Histidine (entries 1 to 268 of 804)

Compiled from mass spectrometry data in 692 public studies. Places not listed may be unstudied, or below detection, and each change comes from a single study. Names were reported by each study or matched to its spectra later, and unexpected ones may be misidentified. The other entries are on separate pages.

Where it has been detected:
  blood plasma (Homo sapiens)  72 studies
  blood serum (Homo sapiens)  43 studies
  liver (Mus musculus)  37 studies
  blood serum (Mus musculus)  32 studies
  blood plasma (Mus musculus)  28 studies
  urine (Homo sapiens)  19 studies
  heart (Mus musculus)  16 studies
  feces (Homo sapiens)  15 studies
  kidney (Mus musculus)  12 studies
  lung (Mus musculus)  11 studies
  cecal contents (Mus musculus)  11 studies
  feces (Mus musculus)  10 studies
  infected red blood cells (Plasmodium falciparum with Homo sapiens)  10 studies
  blood plasma (Rattus norvegicus)  9 studies
  cultured cells (Escherichia coli)  8 studies
  skeletal muscle (Mus musculus)  8 studies
  K562 cells (Homo sapiens)  7 studies
  bone marrow-derived macrophages (Mus musculus)  7 studies
  gastrocnemius muscle (Mus musculus)  7 studies
  saliva (Homo sapiens)  6 studies
  brain (Mus musculus)  6 studies
  spleen (Mus musculus)  6 studies
  liver (Rattus norvegicus)  6 studies
  blood (Homo sapiens)  5 studies
  red blood cells (Homo sapiens)  5 studies
  liver (Homo sapiens)  5 studies
  cerebrospinal fluid (Homo sapiens)  5 studies
  cecum (Mus musculus)  5 studies
  cerebrospinal fluid (Mus musculus)  5 studies
  cultured cells (Saccharomyces cerevisiae)  5 studies
  feces (microbial community with Homo sapiens)  5 studies
  skeletal muscle (Bos taurus)  4 studies
  MCF-7 cells (Homo sapiens)  4 studies
  left ventricle (Homo sapiens)  4 studies
  MDA-MB-231 cells (Homo sapiens)  4 studies
  urine (Mus musculus)  4 studies
  hippocampus (Mus musculus)  4 studies
  whole body (Drosophila melanogaster)  3 studies
  HEK293T cells (Homo sapiens)  3 studies
  skeletal muscle (Homo sapiens)  3 studies
  leaf (Lactuca sativa)  3 studies
  retina (Mus musculus)  3 studies
  small intestine contents (Mus musculus)  3 studies
  brown adipose tissue (Mus musculus)  3 studies
  CD8+ T cells (Mus musculus)  3 studies
  colon (Mus musculus)  3 studies
  blood serum (Rattus norvegicus)  3 studies
  hippocampus (Rattus norvegicus)  3 studies
  cultured cells (Streptococcus mutans)  3 studies
  feces (microbial community with Mus musculus)  3 studies
  bulb (Allium sativum)  2 studies
  seedling (Arabidopsis thaliana)  2 studies
  blood serum (Canis lupus familiaris)  2 studies
  duodenum (Canis lupus familiaris)  2 studies
  ileum (Canis lupus familiaris)  2 studies
  larva (Danio rerio)  2 studies
  liver (Danio rerio)  2 studies
  head (Drosophila melanogaster)  2 studies
  cultured cells (Fusobacterium nucleatum)  2 studies
  breast cancer cell lines (Homo sapiens)  2 studies
  kidney cancer cell lines (Homo sapiens)  2 studies
  liver cancer cell lines (Homo sapiens)  2 studies
  prostate cancer cell lines (Homo sapiens)  2 studies
  breast milk (Homo sapiens)  2 studies
  pancreas (Homo sapiens)  2 studies
  AML cell lines (Homo sapiens)  2 studies
  vitreous humor (Homo sapiens)  2 studies
  fibroblasts (Homo sapiens)  2 studies
  pluripotent stem cells (Homo sapiens)  2 studies
  induced neurons (Homo sapiens)  2 studies
  PC-3 cells (Homo sapiens)  2 studies
  multiple myeloma cells (Homo sapiens)  2 studies
  platelets (Homo sapiens)  2 studies
  HT-1080 cells (Homo sapiens)  2 studies
  xenograft tumor (Homo sapiens with Mus musculus)  2 studies
  U2OS cells (Homo sapiens)  2 studies
  A375 cells (Homo sapiens)  2 studies
  right ventricle (Homo sapiens)  2 studies
  A549 cells (Homo sapiens)  2 studies
  SEM cells (Homo sapiens)  2 studies
  embryo (Hordeum vulgare)  2 studies
  cecal contents (Mesocricetus auratus)  2 studies
  tumor interstitial fluid (Mus musculus)  2 studies
  small intestine (Mus musculus)  2 studies
  thymus (Mus musculus)  2 studies
  placenta (Mus musculus)  2 studies
  bone marrow (Mus musculus)  2 studies
  hypothalamus (Mus musculus)  2 studies
  soleus muscle (Mus musculus)  2 studies
  quadriceps muscle (Mus musculus)  2 studies
  cecal contents (Mus musculus with Clostridium sporogenes)  2 studies
  feces (Mus musculus with Clostridium sporogenes)  2 studies
  heart ventricle (Mus musculus)  2 studies
  CD4+ T cells (Mus musculus)  2 studies
  red blood cells (Mus musculus)  2 studies
  cerebral cortex (Mus musculus)  2 studies
  colon contents (Mus musculus)  2 studies
  frontal cortex (Mus musculus)  2 studies
  leaf (Oryza sativa)  2 studies
  feces (Rattus norvegicus)  2 studies
  cecum (Rattus norvegicus)  2 studies
  heart (Rattus norvegicus)  2 studies
  right ventricle (Rattus norvegicus)  2 studies
  lung (Rattus norvegicus)  2 studies
  kernel (Zea mays)  2 studies
  leaf (Zea mays)  2 studies
  sea ice (microbial community)  2 studies
  seawater (microbial community)  2 studies
  eggs (Aedes albopictus)  1 study
  leek (Allium ampeloprasum)  1 study
  edible part (Allium cepa)  1 study
  edible part (Allium sativum)  1 study
  herb (Anethum graveolens)  1 study
  whole animal (Aphaenogaster picea)  1 study
  gut (Apis mellifera)  1 study
  brain (Apis mellifera)  1 study
  shoot (Arabidopsis thaliana)  1 study
  whole plant (Arabidopsis thaliana)  1 study
  mixed tissues (Ardisia japonica)  1 study
  merozoites (Babesia divergens)  1 study
  cultured cells (Bacillus subtilis)  1 study
  cultured cells (Bacteroides fragilis)  1 study
  cultured cells (Bacteroides thetaiotaomicron)  1 study
  cultured cells (Beauveria bassiana)  1 study
  plant tissue (Begonia cucullata)  1 study
  edible part (Beta vulgaris)  1 study
  silkworm (Bombyx mori)  1 study
  blood serum (Bos indicus)  1 study
  beef muscle (Bos taurus)  1 study
  beef (Bos taurus)  1 study
  sausage (Bos taurus with Sus scrofa)  1 study
  ground meat (Bos taurus)  1 study
  adipose tissue (Bos taurus)  1 study
  muscle (Bos taurus)  1 study
  blood serum (Bos taurus)  1 study
  blood plasma (Bos taurus)  1 study
  uterine fluid (Bos taurus)  1 study
  hypocotyl explant (Brassica napus)  1 study
  root (Brassica napus with Plasmodiophora brassicae)  1 study
  Brussels sprout (Brassica oleracea)  1 study
  whole animal (Caenorhabditis elegans)  1 study
  several tissues (Callistemon rigidus)  1 study
  tea leaf (Camellia sinensis)  1 study
  cultured cells (Candida albicans)  1 study
  MDCK cells (Canis lupus familiaris)  1 study
  seed (Cannabis sativa)  1 study
  blood plasma (Capra hircus)  1 study
  milk (Capra hircus)  1 study
  edible part (Capsicum annuum)  1 study
  protonema (Ceratodon purpureus)  1 study
  hemolymph (Cherax tenuimanus)  1 study
  fish muscle (Clupea harengus)  1 study
  root (Colocasia esculenta)  1 study
  plant tissue (Coptis chinensis)  1 study
  several tissues (Coriandrum sativum)  1 study
  mother bulb (Corydalis yanhusuo)  1 study
  son bulb (Corydalis yanhusuo)  1 study
  plant tissue (Cucurbita moschata)  1 study
  embryo (Danio rerio)  1 study
  brain (Danio rerio)  1 study
  eye (Danio rerio)  1 study
  fin (Danio rerio)  1 study
  heart (Danio rerio)  1 study
  intestine (Danio rerio)  1 study
  muscle (Danio rerio)  1 study
  blood serum (Danio rerio)  1 study
  carrot juice (Daucus carota)  1 study
  larva (Drosophila melanogaster)  1 study
  whole body (Drosophila pseudoobscura)  1 study
  whole body (Drosophila sechellia)  1 study
  whole body (Drosophila simulans)  1 study
  larva (Duponchelia fovealis)  1 study
  larva (Duponchelia fovealis with Beauveria bassiana)  1 study
  cultured cells (Eggerthella lenta)  1 study
  fruit (Eriobotrya japonica)  1 study
  feces (Felis catus)  1 study
  cultured cells (Fragilariopsis cylindrus)  1 study
  larva (Galleria mellonella)  1 study
  muscle (Gallus gallus)  1 study
  plant tissue (Glycine max)  1 study
  cricket (Gryllidae)  1 study
  latex (Hevea brasiliensis)  1 study
  autonomic ganglia cancer cell lines (Homo sapiens)  1 study
  biliary tract cancer cell lines (Homo sapiens)  1 study
  bone cancer cell lines (Homo sapiens)  1 study
  central nervous system cancer cell lines (Homo sapiens)  1 study
  endometrium cancer cell lines (Homo sapiens)  1 study
  haematopoietic and lymphoid cancer cell lines (Homo sapiens)  1 study
  large intestine cancer cell lines (Homo sapiens)  1 study
  lung cancer cell lines (Homo sapiens)  1 study
  esophagus cancer cell lines (Homo sapiens)  1 study
  ovary cancer cell lines (Homo sapiens)  1 study
  pancreas cancer cell lines (Homo sapiens)  1 study
  pleura cancer cell lines (Homo sapiens)  1 study
  salivary gland cancer cell lines (Homo sapiens)  1 study
  skin cancer cell lines (Homo sapiens)  1 study
  soft tissue cancer cell lines (Homo sapiens)  1 study
  stomach cancer cell lines (Homo sapiens)  1 study
  thyroid cancer cells (Homo sapiens)  1 study
  upper aerodigestive tract cancer cell lines (Homo sapiens)  1 study
  urinary tract cancer cells (Homo sapiens)  1 study
  infant stool (Homo sapiens)  1 study
  PLC cells (Homo sapiens)  1 study
  colon (Homo sapiens)  1 study
  SNU-668 cells (Homo sapiens)  1 study
  natural killer cells (Homo sapiens)  1 study
  milk (Homo sapiens)  1 study
  MDA-MB-468 cells (Homo sapiens)  1 study
  scalp (Homo sapiens)  1 study
  armpit skin surface (Homo sapiens)  1 study
  keratinocytes (Homo sapiens)  1 study
  melanoma cells (Homo sapiens)  1 study
  sputum (Homo sapiens)  1 study
  pancreatic cyst fluid (Homo sapiens)  1 study
  BeWo cells (Homo sapiens)  1 study
  prostate (Homo sapiens)  1 study
  bone marrow plasma (Homo sapiens)  1 study
  muscle (Homo sapiens)  1 study
  HT-29 cells (Homo sapiens)  1 study
  HepG2 cells (Homo sapiens)  1 study
  B-cell ALL cell lines (Homo sapiens)  1 study
  B-cell lymphoma cell lines (Homo sapiens)  1 study
  CML cell lines (Homo sapiens)  1 study
  Ewing sarcoma cell lines (Homo sapiens)  1 study
  T-cell ALL cell lines (Homo sapiens)  1 study
  T-cell lymphoma cell lines (Homo sapiens)  1 study
  bile duct cancer cell lines (Homo sapiens)  1 study
  chondrosarcoma cell lines (Homo sapiens)  1 study
  colorectal cancer cell lines (Homo sapiens)  1 study
  endometrial cancer cell lines (Homo sapiens)  1 study
  esophageal cancer cell lines (Homo sapiens)  1 study
  giant cell tumor cells (Homo sapiens)  1 study
  glioma cells (Homo sapiens)  1 study
  other leukemia cell lines (Homo sapiens)  1 study
  NSCLC cell lines (Homo sapiens)  1 study
  small cell lung cancer cells (Homo sapiens)  1 study
  Burkitt lymphoma cell lines (Homo sapiens)  1 study
  diffuse large B-cell lymphoma cell lines (Homo sapiens)  1 study
  Hodgkin lymphoma cell lines (Homo sapiens)  1 study
  medulloblastoma cell lines (Homo sapiens)  1 study
  melanoma cell lines (Homo sapiens)  1 study
  mesothelioma cell lines (Homo sapiens)  1 study
  neuroblastoma cell lines (Homo sapiens)  1 study
  osteosarcoma cell lines (Homo sapiens)  1 study
  ovarian cancer cell lines (Homo sapiens)  1 study
  pancreatic cancer cell lines (Homo sapiens)  1 study
  skin fibroblasts (Homo sapiens)  1 study
  cord blood plasma (Homo sapiens)  1 study
  foreskin (Homo sapiens)  1 study
  HTR-8/SVneo cells (Homo sapiens)  1 study
  blood serum (Homo sapiens with Plasmodium falciparum)  1 study
  OVCAR-8 cells (Homo sapiens)  1 study
  NCI/ADR-RES cells (Homo sapiens)  1 study
  jejunum lumen (Homo sapiens)  1 study
  8988T cells (Homo sapiens)  1 study
  melanoma xenograft tumor (Homo sapiens with Mus musculus)  1 study
  blood platelets (Homo sapiens)  1 study
  CAR T cells (Homo sapiens)  1 study
  HK-2 cells (Homo sapiens)  1 study
  786-O cells (Homo sapiens)  1 study
  786-M1A cells (Homo sapiens)  1 study
  786-M2A cells (Homo sapiens)  1 study
  HOG cells (Homo sapiens)  1 study
  brain organoids (Homo sapiens)  1 study
  monocyte-derived macrophages (Homo sapiens)  1 study
  monocyte-derived macrophages (Homo sapiens with Leishmania donovani)  1 study
  midbrain organoids (Homo sapiens)  1 study
  intestinal lumen (Homo sapiens)  1 study